== Arabidopsis thaliana PUX10, Plant UBX domain-containing protein 10 ==

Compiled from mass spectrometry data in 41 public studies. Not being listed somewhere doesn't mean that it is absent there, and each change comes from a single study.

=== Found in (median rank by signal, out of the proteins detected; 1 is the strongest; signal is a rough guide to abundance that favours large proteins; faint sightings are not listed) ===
mature pollen	no. 1500 of 3700 (1 study)
seed	no. 2200 of 7800 (1 study)
whole plant	no. 2000 of 4600 (5 studies, 2000 to 6500)
seedling	no. 2300 of 5000 (10 studies, middle half 2100 to 2500)
dry seed	no. 1800 of 2800 (1 study)
leaf epidermis	no. 2100 of 3700 (1 study)
leaf	no. 2000 of 3200 (5 studies, 1700 to 2200)
rosette	no. 2600 of 4600 (2 studies, 2300 to 2800)
cell suspension culture	no. 2700 of 4800 (1 study)
leaf epidermis (Arabidopsis thaliana with Fusarium graminearum)	no. 2400 of 3600 (1 study)
cultured cells	no. 2400 of 3500 (3 studies, 1900 to 3300)
root	no. 3200 of 6200 (4 studies, 2300 to 3600)
shoot	no. 3100 of 5200 (4 studies, 2000 to 3800)

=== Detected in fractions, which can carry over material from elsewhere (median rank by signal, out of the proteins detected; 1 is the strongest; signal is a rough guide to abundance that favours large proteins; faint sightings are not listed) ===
leaf, lipid droplets	no. 2 of 140 (1 study)
seed, polysomes	no. 1200 of 5300 (1 study)
seed, monosomes	no. 1400 of 6300 (1 study)

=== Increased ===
Arabidopsis thaliana suspension cell cultures; phosphate vs phosphate-starved: 2-fold (n=4)
Arabidopsis thaliana suspension cell cultures; phosphate vs phosphite: 1.7-fold (n=4)
seeds of Arabidopsis thaliana accession Cvi-0; imbibed (48 h) vs after-ripened seeds, monosomal fraction: 1.8-fold (n=3)
Arabidopsis thaliana plants; nitrogen starvation vs control with nitrogen, in atg5 knockout: 2.1-fold (n=4)

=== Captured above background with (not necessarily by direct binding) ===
streptavidin pull-downs from roots of Arabidopsis thaliana seedlings fed biotin; CASP1-TurboID vs plasma membrane TurboID (SYP122): 9.5-fold (n=3)
streptavidin pull-downs of biotinylated proteins from 4-day-old Arabidopsis thaliana seedlings; PNET1-TurboID pull-down vs wild type: quantified only in PNET1-TurboID (n=2)
anti-GFP pull-downs from three-week-old Arabidopsis thaliana plants; SWP73B-YFP pull-down vs YFP-only control: quantified only in SWP73B bait (n=6)
streptavidin pull-downs from 7-day-old Arabidopsis thaliana seedlings expressing TurboID-Venus-ROP6 vs streptavidin pull-downs from 7-day-old Arabidopsis thaliana seedlings expressing TurboID-YFP; TurboID-ROP6 pull-down vs TurboID-YFP alone, both mock-treated: quantified only in ROP6 mock (n=3)